**Small molecules in the nervous tissue of adult male Palaemon serratus prawns**

The nervous tissue sampled here, called the nervous gland, combined the eyestalk medulla and the supraoesophageal ganglia of mature, wild-caught male common prawns (Palaemon serratus). Tissue was extracted with aqueous methanol and analysed by reversed-phase liquid chromatography with high-resolution mass spectrometry in positive mode.

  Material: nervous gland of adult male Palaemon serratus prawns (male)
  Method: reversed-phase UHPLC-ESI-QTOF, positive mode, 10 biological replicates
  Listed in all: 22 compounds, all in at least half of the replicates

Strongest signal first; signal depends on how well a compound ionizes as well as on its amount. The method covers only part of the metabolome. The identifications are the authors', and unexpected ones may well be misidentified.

  Glutathione disulfide
  Guanosine
  Hydroxykynurenine
  LPC 18:1
  Kynurenine
  CAR 16:0
  Pantothenic acid
  LPE 18:1
  LPE 18:0
  Mannose 1-phosphate
  N-Formylhistidine
  CAR 5:0
  CAR 12:0
  Glutamyl-leucine
  cGMP
  Glycylleucine
  NAD+
  S-Adenosylhomocysteine
  Glu-Phe
  Phe-Trp
  LPC 17:0
  Glutathione

Kynurenine and 3-hydroxykynurenine rank high. They are precursors of the ommochrome screening pigments of the crustacean eye, which fits tissue taken from the eyestalks. Oxidized glutathione far outranks the reduced form, and part of this may come from oxidation during storage and extraction.